**Pseudomonas aeruginosa PA14_47550 (Glutathione peroxidase)**

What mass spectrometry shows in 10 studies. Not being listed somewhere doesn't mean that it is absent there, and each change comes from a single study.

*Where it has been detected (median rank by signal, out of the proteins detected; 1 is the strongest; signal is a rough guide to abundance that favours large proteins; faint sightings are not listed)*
* cultured cells | #840 of 2500 (8 studies, middle half 550 to 1200)

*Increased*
* 6 h vs 1 h of growth, in Pseudomonas aeruginosa PA14 liquid cultures: 2-fold (n=4)

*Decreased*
* SsoPox W263I lactonase vs inactive SsoPox 5A8, in Pseudomonas aeruginosa PA14 cultures: 3.3-fold (n=4)
* GcL lactonase vs inactive SsoPox 5A8, in Pseudomonas aeruginosa PA14 cultures: 3-fold (n=4)
* SsoPox W263I plus GcL lactonases vs inactive SsoPox 5A8, in Pseudomonas aeruginosa PA14 cultures: 2.4-fold (n=4)
* nutrient-replete growth vs 48 h nitrogen starvation, in Pseudomonas aeruginosa UCBPP-PA14 cells in MOPS minimal medium: 3.8-fold (n=4)
* 3 h vs 1 h of growth, in Pseudomonas aeruginosa PA14 liquid cultures: 1.6-fold (n=4)